**Pseudomonas putida PP_1347 (Glutathione S-transferase family protein)**

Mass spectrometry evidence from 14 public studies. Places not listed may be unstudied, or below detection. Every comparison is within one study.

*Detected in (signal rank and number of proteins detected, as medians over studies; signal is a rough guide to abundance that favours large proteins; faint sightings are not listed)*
  cultured cells — no. 760 of 2000 (14 studies, middle half 660 to 890)

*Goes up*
  Pseudomonas putida KT2440 engineered strain 2595 | 48 h vs 8 h in tubes | 1.6x (n=3)

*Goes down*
  Pseudomonas putida KT2440 strain HGL0638 cultured in M9 glucose medium | isoprenol vs no isoprenol | 1.8x (n=3)
  Pseudomonas putida KT2440 wild-type strain cultures | acetate vs glucose as carbon source | 2.8x (n=3)
  Pseudomonas putida KT2440 CRISPRi strains engineered for isoprenol production | CRISPRi PP_0368+PP_0751+PP_4189 vs control strain | 1.6x (n=3)